**Probable receptor-like protein kinase At5g38990 (At5g38990), Arabidopsis thaliana**

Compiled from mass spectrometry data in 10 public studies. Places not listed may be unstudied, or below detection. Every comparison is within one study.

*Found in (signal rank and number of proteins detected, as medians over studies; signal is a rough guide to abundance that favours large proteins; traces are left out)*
- leaf epidermis (Arabidopsis thaliana with Fusarium graminearum) — no. 1600 of 3600 (1 study)
- leaf epidermis — no. 1800 of 3700 (1 study)
- seedling — no. 3000 of 5600 (2 studies, 2700 to 3300)
- whole plant — no. 2900 of 4600 (3 studies, 2500 to 3500)

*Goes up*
- pNHP1 line vs wild type, in leaves of 28-day-old Arabidopsis thaliana plants: 1.9-fold (n=3)
- pNHP2 line vs wild type, in leaves of 28-day-old Arabidopsis thaliana plants: 2.2-fold (n=3)
- 150 mM NaCl for 2 days vs untreated, in Col-0, in seedlings of Arabidopsis thaliana Col-0: quantified only in Col-0 salt (n=3)

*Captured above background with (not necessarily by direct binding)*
- FER-GFP pull-down vs Lti6b-GFP pull-down, both infected with powdery mildew, in anti-GFP pull-downs from rosettes of 5-week-old Arabidopsis thaliana Col-0 plants: 9.4-fold (n=4)
- FER-GFP pull-down vs Lti6b-GFP pull-down, both Silwet mock treated, in anti-GFP pull-downs from rosettes of 5-week-old Arabidopsis thaliana Col-0 plants: quantified only in FER Silwet (n=4)
- NRL5-miniTurbo pull-down vs promoter-only YFP-miniTurbo, both on control plates, in miniTurbo proximity-labelling pull-downs from Arabidopsis thaliana seedlings: 5.7-fold (n=6)
- NRL5-miniTurbo pull-down vs promoter-only YFP-miniTurbo, both under low water potential, in miniTurbo proximity-labelling pull-downs from Arabidopsis thaliana seedlings: 4.1-fold (n=4)
- NRL5 P335L-miniTurbo pull-down vs promoter-only YFP-miniTurbo, both on control plates, in miniTurbo proximity-labelling pull-downs from Arabidopsis thaliana seedlings: 4.2-fold (n=6)